Proteins co-purifying with FLAG-tagged prohibitin Phb2 from yeast mitochondria, LDS elution

Prohibitins Phb1 and Phb2 form large ring-shaped complexes in the inner mitochondrial membrane of Saccharomyces cerevisiae and associate with the m-AAA protease (Yta10/Afg3 and Yta12), which degrades misassembled inner-membrane proteins. Mitochondria from a strain expressing Phb2 with a FLAG tag and from an untagged wild-type strain were energized, gently solubilized with digitonin to preserve native complexes, and captured on anti-FLAG resin. Bound proteins were released with LDS sample buffer and compared between the tagged strain and the untagged control.

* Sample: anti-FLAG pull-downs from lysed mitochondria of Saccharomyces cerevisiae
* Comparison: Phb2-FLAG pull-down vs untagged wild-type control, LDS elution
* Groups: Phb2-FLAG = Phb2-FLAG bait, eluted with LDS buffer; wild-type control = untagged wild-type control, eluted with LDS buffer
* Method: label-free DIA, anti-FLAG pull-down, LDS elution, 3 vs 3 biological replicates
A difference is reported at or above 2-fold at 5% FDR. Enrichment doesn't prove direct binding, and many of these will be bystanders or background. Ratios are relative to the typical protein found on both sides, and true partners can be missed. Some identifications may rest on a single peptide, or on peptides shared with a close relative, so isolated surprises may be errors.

Of 1173 proteins tested, 357 were enriched.

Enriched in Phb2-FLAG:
gene	protein	factor	replicates_agreeing
SFC1	Succinate/fumarate mitochondrial transporter	62×	3/3
MRX9	MIOREX complex component 9	36×	3/3
PHB1	Prohibitin-1	35×	3/3
AFG3	Mitochondrial inner membrane m-AAA protease component YTA10	32×	3/3
YLR283W	Uncharacterized protein YLR283W, mitochondrial	28×	3/3
YTA12	Mitochondrial inner membrane m-AAA protease component YTA12	23×	3/3
PHB2	Prohibitin-2	21×	3/3
MDJ2	Mitochondrial DnaJ homolog 2	18×	3/3
RPL19B/RPL19A	Large ribosomal subunit protein eL19	18×	3/3
DID2	Vacuolar protein-sorting-associated protein 46	17×	3/3
RPL31A	Large ribosomal subunit protein eL31A	16×	3/3
YIL077C	PUP1 protein homolog	16×	3/3
RPS14A/RPS14B	Small ribosomal subunit protein uS11A	14×	3/3
RPS20	Small ribosomal subunit protein uS10	14×	3/3
ARL1	ADP-ribosylation factor-like protein 1	14×	3/3
RPS4B/RPS4A	Small ribosomal subunit protein eS4B	13×	3/3
RSM27	Small ribosomal subunit protein mS33	12×	3/3
RPL24A/RPL24B	Large ribosomal subunit protein eL24A	12×	3/3
RPS1B/RPS1A	Small ribosomal subunit protein eS1B	11×	3/3
ARF2	ADP-ribosylation factor 2	11×	3/3
TOM40	Mitochondrial import receptor subunit TOM40	9.8×	3/3
RPS16A/RPS16B	Small ribosomal subunit protein uS9A	9.6×	3/3
RPL33A	Large ribosomal subunit protein eL33A	9.6×	3/3
RPS9B/RPS9A	Small ribosomal subunit protein uS4B	9.2×	3/3
RPL38	Large ribosomal subunit protein eL38	9.2×	3/3
OMA1	Mitochondrial metalloendopeptidase OMA1	8.7×	3/3
RPL18A/RPL18B	Large ribosomal subunit protein eL18A	8.6×	3/3
RPS26A	Small ribosomal subunit protein eS26A	8.6×	3/3
VPS24	Vacuolar protein-sorting-associated protein 24	8.2×	3/3
RPL28	Large ribosomal subunit protein uL15	8×	3/3
RPL16B/RPL16A	Large ribosomal subunit protein uL13B	7.9×	3/3
NAP1	Nucleosome assembly protein	7.7×	3/3
DID4	DOA4-independent degradation protein 4	7.7×	3/3
MRPS12	Small ribosomal subunit protein uS12m	7.6×	3/3
RPL21A	Large ribosomal subunit protein eL21A	7.6×	3/3
RPS5	Small ribosomal subunit protein uS7	7.4×	3/3
MRPS5	Small ribosomal subunit protein uS5m	7.4×	3/3
YPT6	GTP-binding protein YPT6	7.4×	3/3
ARF1/ARF2	ADP-ribosylation factor 1	7.4×	3/3
MRPL32	Large ribosomal subunit protein bL32m	7.3×	3/3
RPL20B/RPL20A	Large ribosomal subunit protein eL20B	7.3×	3/3
RPS15	Small ribosomal subunit protein uS19	7.3×	3/3
MRPS17	Small ribosomal subunit protein uS17m	7.2×	3/3
ILS1	Isoleucine--tRNA ligase, cytoplasmic	7×	3/3
MRP7	Large ribosomal subunit protein bL27m	7×	3/3
ERV14	ER-derived vesicles protein ERV14	7×	3/3
YRA1	RNA annealing protein YRA1	7×	3/3
AIM23	Altered inheritance of mitochondria protein 23, mitochondrial	7×	3/3
MRPL38	Large ribosomal subunit protein uL14m	6.9×	3/3
RPS3	Small ribosomal subunit protein uS3	6.8×	3/3
AIM25	Altered inheritance rate of mitochondria protein 25	6.7×	3/3
RPS0A/RPS0B	Small ribosomal subunit protein uS2A	6.7×	3/3
RML2	Large ribosomal subunit protein uL2m	6.7×	3/3
RPL21B/RPL21A	Large ribosomal subunit protein eL21B	6.5×	3/3
RNR2	Ribonucleoside-diphosphate reductase small chain 1	6.4×	3/3
RVB2	RuvB-like protein 2	6.3×	3/3
NDE2	External NADH-ubiquinone oxidoreductase 2, mitochondrial	6.3×	3/3
GTR1	GTP-binding protein GTR1	6.3×	3/3
CBR1	NADH-cytochrome b5 reductase 1	6.3×	3/3
RPS25B/RPS25A	Small ribosomal subunit protein eS25B	6.3×	3/3
GUT1	Glycerol kinase	6.2×	3/3
ADH1/ADH2	Alcohol dehydrogenase 1	6.1×	3/3
RPL10	Large ribosomal subunit protein uL16	6.1×	3/3
GFA1	Glutamine--fructose-6-phosphate aminotransferase [isomerizing]	6.1×	3/3
RPS11A/RPS11B	Small ribosomal subunit protein uS17A	6×	3/3
YEF3	Elongation factor 3A	6×	3/3
MRPL24	Large ribosomal subunit protein bL28m	6×	3/3
RPS2	Small ribosomal subunit protein uS5	6×	3/3
RPS22B/RPS22A	Small ribosomal subunit protein uS8B	6×	3/3
MGM101	Mitochondrial genome maintenance protein MGM101	5.9×	3/3
YDR476C	Uncharacterized protein YDR476C	5.9×	3/3
RVB1	RuvB-like protein 1	5.9×	3/3
IMG2	Large ribosomal subunit protein mL49	5.9×	3/3
RPS12	Small ribosomal subunit protein eS12	5.8×	3/3
CTA1	Peroxisomal catalase A	5.8×	3/3
YPL109C	ABC1 family protein YPL109C, mitochondrial	5.7×	3/3
RPS10A/RPS10B	Small ribosomal subunit protein eS10A	5.7×	3/3
GLY1	Low specificity L-threonine aldolase	5.6×	3/3
RPL26A/RPL26B	Large ribosomal subunit protein uL24A	5.6×	3/3
RPS7A	Small ribosomal subunit protein eS7A	5.5×	3/3
SUP45	Eukaryotic peptide chain release factor subunit 1	5.5×	3/3
RPL31B/RPL31A	Large ribosomal subunit protein eL31B	5.4×	3/3
PET309	Mitochondrial COX1 translation regulator PET309	5.4×	3/3
MRPL16	Large ribosomal subunit protein uL16m	5.4×	3/3
TRM1	tRNA (guanine(26)-N(2))-dimethyltransferase, mitochondrial	5.3×	3/3
YPT1	GTP-binding protein YPT1	5.3×	3/3
SRC1	Inner nuclear membrane protein SRC1	5.1×	3/3
RSM25	Small ribosomal subunit protein mS23	5.1×	3/3
GSP2/GSP1	GTP-binding nuclear protein GSP2/CNR2	5.1×	3/3
RPL3	Large ribosomal subunit protein uL3	5×	3/3
MFM1	Mitochondrial inner membrane magnesium transporter MFM1	5×	3/3
MRP4	Small ribosomal subunit protein uS2m	5×	3/3
ATP25	ATPase synthesis protein 25, mitochondrial	4.9×	3/3
RPS28B/RPS28A	Small ribosomal subunit protein eS28B	4.9×	3/3
MMF1	Protein MMF1, mitochondrial	4.9×	3/3
MRPL22	Large ribosomal subunit protein uL22m	4.9×	3/3
BBC1	Myosin tail region-interacting protein MTI1	4.9×	3/3
MHR1	Large ribosomal subunit protein mL67	4.9×	3/3
MRPL6	Large ribosomal subunit protein uL6m	4.9×	3/3
MRPL27	Large ribosomal subunit protein mL41	4.8×	3/3
YKL133C	Protein MRG3-like	4.8×	3/3
ERP4	Protein ERP4	4.8×	3/3
RPS18B/RPS18A	Small ribosomal subunit protein uS13B	4.8×	3/3
IMG1	Large ribosomal subunit protein bL19m	4.7×	3/3
FMP33	Mitochondrial membrane protein FMP33	4.7×	3/3
MRPS9	Small ribosomal subunit protein uS9m	4.6×	3/3
CHO1	CDP-diacylglycerol--serine O-phosphatidyltransferase	4.6×	3/3
RPS8A/RPS8B	Small ribosomal subunit protein eS8A	4.5×	3/3
RPL15A	Large ribosomal subunit protein eL15A	4.5×	3/3
ZTA1	Probable quinone oxidoreductase	4.4×	3/3
POR1	Non-selective voltage-gated ion channel 1	4.4×	3/3
RPL6B/RPL6A	Large ribosomal subunit protein eL6B	4.4×	3/3
MRP17	Small ribosomal subunit protein bS6m	4.4×	3/3
VPS1	Vacuolar protein sorting-associated protein 1	4.3×	3/3
FAU1	5-formyltetrahydrofolate cyclo-ligase	4.3×	3/3
MRPL9	Large ribosomal subunit protein uL3m	4.2×	3/3
RPL6A	Large ribosomal subunit protein eL6A	4.2×	3/3
ATG33	Autophagy-related protein 33	4.2×	3/3
SNF7	Vacuolar-sorting protein SNF7	4.2×	3/3
UGO1	Mitochondrial fusion and transport protein UGO1	4.1×	3/3
RPL11B/RPL11A	Large ribosomal subunit protein uL5B	4.1×	3/3
YFR045W	Uncharacterized mitochondrial carrier YFR045W	4.1×	3/3
GPH1	Glycogen phosphorylase	4.1×	3/3
RPL35A/RPL35B	Large ribosomal subunit protein uL29A	3.9×	3/3
MRPL10	Large ribosomal subunit protein uL15m	3.9×	3/3
ERG28	Ergosterol biosynthetic protein 28	3.8×	3/3
SDS24	Protein SDS24	3.8×	3/3
RPS27B/RPS27A	Small ribosomal subunit protein eS27B	3.8×	3/3
MRPS28	Small ribosomal subunit protein uS15m	3.8×	3/3
ERG9	Squalene synthase ERG9	3.8×	3/3
CDC42	Cell division control protein 42	3.8×	3/3
MRPS18	Small ribosomal subunit protein uS11m	3.7×	3/3
MRPL3	Large ribosomal subunit protein mL44	3.7×	3/3
RPL16A	Large ribosomal subunit protein uL13A	3.7×	3/3
MRPL23	Large ribosomal subunit protein uL13m	3.6×	3/3
MRPL49	Large ribosomal subunit protein bL21m	3.6×	3/3
YBL039W-B	Uncharacterized protein YBL039W-B	3.6×	3/3
AEP2	ATPase expression protein 2, mitochondrial	3.6×	3/3
YGL114W	Putative oligopeptide transporter YGL114W	3.6×	3/3
RPS23B/RPS23A	Small ribosomal subunit protein uS12B	3.5×	3/3
PHO88	SRP-independent targeting protein 3	3.5×	3/3
SEC27	Coatomer subunit beta'	3.5×	3/3
GCN1	eIF-2-alpha kinase activator GCN1	3.5×	3/3
HFD1	Fatty aldehyde dehydrogenase HFD1	3.4×	3/3
PTR2	Peptide transporter PTR2	3.4×	3/3
RPL7B/RPL7A	Large ribosomal subunit protein uL30B	3.4×	3/3
VMA6	V-type proton ATPase subunit d	3.4×	3/3
ADP1	Probable ATP-dependent permease	3.4×	3/3
MRPL40	Large ribosomal subunit protein uL24m	3.4×	3/3
NSR1	Nuclear localization sequence-binding protein	3.3×	3/3
OPI3	Phosphatidyl-N-methylethanolamine N-methyltransferase	3.3×	3/3
YNR021W	UPF0674 endoplasmic reticulum membrane protein YNR021W	3.3×	3/3
CBP1	Cytochrome B pre-mRNA-processing protein 1	3.3×	3/3
SAM2/SAM1	S-adenosylmethionine synthase 2	3.3×	3/3
MRPL4	Large ribosomal subunit protein uL29m	3.3×	3/3
VAC8	Vacuolar protein 8	3.3×	3/3
MSS2	Protein MSS2, mitochondrial	3.3×	3/3
YHB1	Flavohemoprotein	3.3×	3/3
MRPL36	Large ribosomal subunit protein bL31m	3.3×	3/3
FUN14	Protein FUN14	3.3×	3/3
DPL1	Sphingosine-1-phosphate lyase	3.2×	3/3
THR4	Threonine synthase	3.2×	3/3
YML6	Large ribosomal subunit protein uL4m	3.2×	3/3
RSM23	Small ribosomal subunit protein mS29	3.2×	3/3
SNQ2/PDR18	Protein SNQ2	3.2×	3/3
ATP22	Mitochondrial translation factor ATP22	3.2×	3/3
SEN34	tRNA-splicing endonuclease subunit SEN34	3.2×	3/3
RPS26B/RPS26A	Small ribosomal subunit protein eS26B	3.2×	3/3
BDH1	(R,R)-butanediol dehydrogenase	3.2×	3/3
AI2	Putative COX1/OXI3 intron 2 protein	3.1×	3/3
PET123	Small ribosomal subunit protein mS26	3.1×	3/3
RPT2	26S proteasome regulatory subunit 4 homolog	3.1×	3/3
RPS6B/RPS6A	Small ribosomal subunit protein eS6B	3.1×	3/3
HHO1	Histone H1	3.1×	3/3
TIM21	Mitochondrial import inner membrane translocase subunit TIM21	3.1×	3/3
CHS2	Chitin synthase 2	3.1×	3/3
TAP42	Type 2A phosphatase-associated protein 42	3.1×	3/3
SDS23	Protein SDS23	3.1×	3/3
ALG12	Dol-P-Man:Man(7)GlcNAc(2)-PP-Dol alpha-1,6-mannosyltransferase	3×	3/3
PGA3	Plasma membrane-associated coenzyme Q6 reductase PGA3	3×	3/3
SPS19	Peroxisomal 2,4-dienoyl-CoA reductase SPS19 [(3E)-enoyl-CoA-producing]	3×	3/3
ERV2	FAD-linked sulfhydryl oxidase ERV2	3×	3/3
RSM22	Ribosome assembly protein RSM22, mitochondrial	3×	3/3
MRX5	MIOREX complex component 5	3×	3/3
RPS19B/RPS19A	Small ribosomal subunit protein eS19B	3×	3/3
ERP1	Protein ERP1	3×	3/3
OM14	Mitochondrial outer membrane protein OM14	3×	3/3
RPL17B/RPL17A	Large ribosomal subunit protein uL22B	3×	3/3
ERV29	ER-derived vesicles protein ERV29	3×	3/3
RPL14A/RPL14B	Large ribosomal subunit protein eL14A	3×	3/3
CIT2/CIT3	Citrate synthase, peroxisomal	3×	3/3
RPT6	26S proteasome regulatory subunit 8 homolog	3×	3/3
GPD2	Glycerol-3-phosphate dehydrogenase [NAD(+)] 2, mitochondrial	2.9×	3/3
OSM1	Fumarate reductase 2	2.9×	3/3
YPT7	Ypt/Rab-type GTPase YPT7	2.9×	3/3
DAP2	Dipeptidyl aminopeptidase B	2.9×	3/3
RPL8A/RPL8B	Large ribosomal subunit protein eL8A	2.9×	3/3
GYP8	GTPase-activating protein GYP8	2.8×	3/3
POX1	Acyl-coenzyme A oxidase	2.8×	3/3
MDL2/MDL1	ATP-dependent permease MDL2, mitochondrial	2.8×	3/3
SEC4	Ras-related protein SEC4	2.8×	3/3
OST3	Dolichyl-diphosphooligosaccharide--protein glycosyltransferase subunit 3	2.8×	3/3
RAD2	DNA repair protein RAD2	2.7×	3/3
FOX2	Peroxisomal hydratase-dehydrogenase-epimerase	2.7×	3/3
ARO10	Transaminated amino acid decarboxylase	2.7×	3/3
RSM7	Small ribosomal subunit protein uS7m	2.7×	3/3
BI3	Cytochrome b mRNA maturase bI3	2.7×	3/3
RPL1B/RPL1A	Large ribosomal subunit protein uL1B	2.7×	3/3
PET54	Protein PET54	2.7×	3/3
PTH2	Peptidyl-tRNA hydrolase 2	2.7×	3/3
FMP32	Protein FMP32, mitochondrial	2.7×	3/3
VRG4	GDP-mannose transporter 1	2.7×	3/3
SUB2	ATP-dependent RNA helicase SUB2	2.7×	3/3
MNE1	Protein MNE1	2.7×	3/3
PER33	Pore and endoplasmic reticulum protein of 33 kDa	2.6×	3/3
TRZ1	Ribonuclease Z	2.6×	3/3
MRP20	Large ribosomal subunit protein uL23m	2.6×	3/3
MRP1	Small ribosomal subunit protein mS43	2.6×	3/3
AAT1	Aspartate aminotransferase, mitochondrial	2.6×	3/3
DLD1	D-lactate dehydrogenase [cytochrome] 1, mitochondrial	2.6×	3/3
RPL2A/RPL2B	Large ribosomal subunit protein uL2A	2.6×	3/3
LAT1	Dihydrolipoyllysine-residue acetyltransferase component of pyruvate dehydrogenase complex, mitochondrial	2.5×	3/3
ERV25	Endoplasmic reticulum vesicle protein 25	2.5×	3/3
YPT10	GTP-binding protein YPT10	2.5×	3/3
NSG2	Protein NSG2	2.5×	3/3
RAS2	Ras-like protein 2	2.5×	3/3
MRPL35	Large ribosomal subunit protein mL38	2.5×	3/3
COX16	Cytochrome c oxidase assembly protein COX16, mitochondrial	2.5×	3/3
ELO2	Fatty acid elongase 2	2.5×	3/3
RHO1	GTP-binding protein RHO1	2.5×	3/3
TEF1	Elongation factor 1-alpha	2.5×	3/3
RPL9B/RPL9A	Large ribosomal subunit protein uL6B	2.5×	3/3
MRPL17	Large ribosomal subunit protein mL46	2.5×	3/3
POR2	Non-selective voltage-gated ion channel 2	2.4×	3/3
PDB1	Pyruvate dehydrogenase E1 component subunit beta, mitochondrial	2.4×	3/3
MPM1	Mitochondrial peculiar membrane protein 1	2.4×	3/3
RSM24	Small ribosomal subunit protein mS35	2.4×	3/3
NAM9	Small ribosomal subunit protein uS4m	2.4×	3/3
RPL5	Large ribosomal subunit protein uL18	2.4×	3/3
RTF1	RNA polymerase-associated protein RTF1	2.4×	3/3
LEU5	Mitochondrial carrier protein LEU5	2.4×	3/3
RPL34B/RPL34A	Large ribosomal subunit protein eL34B	2.4×	3/3
YOL098C	Uncharacterized protein YOL098C	2.4×	3/3
RPS13	Small ribosomal subunit protein uS15	2.4×	3/3
AEP1	ATPase expression protein 1, mitochondrial	2.4×	3/3
NDC1	Nucleoporin NDC1	2.4×	3/3
ZRC1	Vacuolar zinc transporter ZRC1	2.4×	3/3
GCD11	Eukaryotic translation initiation factor 2 subunit gamma	2.4×	3/3
YBR287W	Uncharacterized transporter YBR287W	2.3×	3/3
SOV1	Protein SOV1, mitochondrial	2.3×	3/3
TSC13	Very-long-chain enoyl-CoA reductase	2.3×	3/3
COX5A	Cytochrome c oxidase subunit 5A, mitochondrial	2.3×	3/3
COX10	Protoheme IX farnesyltransferase, mitochondrial	2.3×	3/3
RGD1	RHO GTPase-activating protein RGD1	2.3×	3/3
RSM28	Small ribosomal subunit protein mS46	2.3×	3/3
RPL30	Large ribosomal subunit protein eL30	2.3×	3/3
CTR9	RNA polymerase-associated protein CTR9	2.3×	3/3
ALD4	Potassium-activated aldehyde dehydrogenase, mitochondrial	2.3×	3/3
CCC1	Protein CCC1	2.3×	3/3
URA2	Multifunctional protein URA2	2.3×	3/3
CDS1	Phosphatidate cytidylyltransferase	2.2×	3/3
YPT31	GTP-binding protein YPT31/YPT8	2.2×	3/3
ALD5/ALD4	Aldehyde dehydrogenase 5, mitochondrial	2.2×	3/3
YPT32/YPT31	GTP-binding protein YPT32/YPT11	2.2×	3/3
YPT52	GTP-binding protein YPT52	2.2×	3/3
ERO1	Endoplasmic oxidoreductin-1	2.2×	3/3
RPL27A/RPL27B	Large ribosomal subunit protein eL27A	2.2×	3/3
UBX2	UBX domain-containing protein 2	2.2×	3/3
VNX1	Low affinity vacuolar monovalent cation/H(+) antiporter	2.2×	3/3
AI4/COX1/AI5_ALPHA	Intron-encoded DNA endonuclease aI4	2.2×	3/3
YKL100C	Probable intramembrane protease YKL100C	2.2×	3/3
GSF2	Glucose-signaling factor 2	2.2×	3/3
SLS1	Sigma-like sequence protein 1, mitochondrial	2.1×	3/3
MRH4	ATP-dependent RNA helicase MRH4, mitochondrial	2.1×	3/3
CCT3	T-complex protein 1 subunit gamma	2.1×	3/3
ORM2	Protein ORM2	2.1×	3/3
RPS24A/RPS24B	Small ribosomal subunit protein eS24A	2.1×	3/3
GET1	Golgi to ER traffic protein 1	2×	3/3
ELO3	Fatty acid elongase 3	2×	3/3
MRPL25	Large ribosomal subunit protein mL59	2×	3/3

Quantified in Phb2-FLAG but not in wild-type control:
gene	protein_name	replicates_detected
TAO3	Cell morphogenesis protein PAG1	3/3
YGR021W	Probable transcriptional regulatory protein HAH1	3/3
TRR2	Thioredoxin reductase 2, mitochondrial	3/3
CDC60	Leucine--tRNA ligase, cytoplasmic	3/3
RPL33B	Large ribosomal subunit protein eL33B	3/3
YPT53/YPT52/VPS21	GTP-binding protein YPT53	3/3
RPS1A	Small ribosomal subunit protein eS1A	3/3
SHH3	Mitochondrial inner membrane protein SHH3	3/3
TAD1	tRNA-specific adenosine deaminase 1	3/3
ARO9	Aromatic amino acid aminotransferase 2	3/3
RPS7B	Small ribosomal subunit protein eS7B	3/3
RPL42A/RPL42B	Large ribosomal subunit protein eL42A	3/3
GLT1	Glutamate synthase [NADH]	3/3
RGI2	Respiratory growth induced protein 2	3/3
PDR12	ATP-dependent permease PDR12	3/3
RPL32	Large ribosomal subunit protein eL32	3/3
PRI1	DNA primase small subunit	3/3
HEH2	Inner nuclear membrane protein HEH2	3/3
UGA1	4-aminobutyrate aminotransferase	3/3
RPH1	DNA damage-responsive transcriptional repressor RPH1	3/3
APM4	AP-2 complex subunit mu	3/3
RSM10	Small ribosomal subunit protein uS10m	3/3
ATO3	Ammonia transport outward protein 3	3/3
RPS30A/RPS30B	Small ribosomal subunit protein eS30A	3/3
RER1	Protein RER1	3/3
ARP2	Actin-related protein 2	3/3
NPA3	GPN-loop GTPase 1	3/3
GUA1	GMP synthase [glutamine-hydrolyzing]	3/3
GPG1	Heterotrimeric G protein gamma subunit GPG1	3/3
CBT1	Cytochrome b termination protein 1	3/3
RNA1	Ran GTPase-activating protein 1	3/3
ACS1	Acetyl-coenzyme A synthetase 1	3/3
DEG1	tRNA pseudouridine(38/39) synthase	3/3
SNA3	Protein SNA3	3/3
SNA2	Protein SNA2	3/3
PRS5	Ribose-phosphate pyrophosphokinase 5	3/3
CPT1	Cholinephosphotransferase 1	3/3
NRK1	Nicotinamide riboside kinase	3/3
PHO8	Repressible alkaline phosphatase	3/3
BGL2	Glucan 1,3-beta-glucosidase	3/3
ARO1	Pentafunctional AROM polypeptide	3/3
ITR2/ITR1	Myo-inositol transporter 2	3/3
SEC53	Phosphomannomutase	3/3
MPO1	2-hydroxy-palmitic acid dioxygenase MPO1	3/3
YHR020W	Putative proline--tRNA ligase YHR020W	3/3
YOS1	Protein transport protein YOS1	3/3
YFR006W	Uncharacterized peptidase YFR006W	3/3
ERP6	Protein ERP6	3/3
YIL108W	Putative zinc metalloproteinase YIL108W	3/3
SOP4	Protein SOP4	3/3
EMC2	ER membrane protein complex subunit 2	3/3
SEC26	Coatomer subunit beta	3/3
MHO1	MEMO1 family protein MHO1	3/3
RNR1	Ribonucleoside-diphosphate reductase large chain 1	3/3
DBP3	ATP-dependent RNA helicase DBP3	3/3
FRE8	Probable ferric reductase transmembrane component 8	3/3
FPR3	Peptidyl-prolyl cis-trans isomerase	3/3
RPL43B/RPL43A	Large ribosomal subunit protein eL43B	3/3
YHR033W	Uncharacterized protein YHR033W	3/3
GTR2	GTP-binding protein GTR2	3/3
PCK1	Phosphoenolpyruvate carboxykinase (ATP)	3/3
PIF1	ATP-dependent DNA helicase PIF1	3/3
VID27	Vacuolar import and degradation protein 27	3/3
YSY6	Protein YSY6	3/3
YMR099C	Glucose-6-phosphate 1-epimerase	3/3
PRS1	Ribose-phosphate pyrophosphokinase 1	3/3
IRC24	Benzil reductase ((S)-benzoin forming) IRC24	3/3
VMA9	V-type proton ATPase subunit e	3/3
ASG7	Protein ASG7	3/3
NOG1	Nucleolar GTP-binding protein 1	3/3
GDH2	NAD-specific glutamate dehydrogenase	3/3
DNF3	Probable phospholipid-transporting ATPase DNF3	3/3
PRE3	Proteasome subunit beta type-1	3/3
XRN1	5'-3' exoribonuclease 1	3/3
SVP26	Protein SVP26	3/3
Q0255	Uncharacterized mitochondrial protein RF1	3/3
YML131W	Uncharacterized membrane protein YML131W	3/3

Phb1 and Phb2 are strongly enriched together with both m-AAA protease subunits, Yta10 and Yta12, the membrane-bound J-protein Mdj2, the protease Oma1 and the MIOREX component Mrx9, consistent with a prohibitin/m-AAA protease supercomplex near the mitoribosome. Many cytosolic ribosomal proteins are also enriched; these may come from cytosolic ribosomes that stay attached to isolated mitochondria rather than being direct prohibitin partners.